Bos taurus LOC784070 (LOC784070 protein)

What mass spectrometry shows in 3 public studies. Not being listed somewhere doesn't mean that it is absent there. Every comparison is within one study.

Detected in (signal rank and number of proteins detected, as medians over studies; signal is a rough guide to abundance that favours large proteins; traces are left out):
MDBK cells (Bos taurus with Caprine alphaherpesvirus 1) | no. 1300 of 3100 (1 study)
MDBK cells | no. 1300 of 3100 (1 study)
arcuate nucleus | no. 1600 of 4300 (1 study)
submandibular gland | no. 1800 of 3100 (1 study)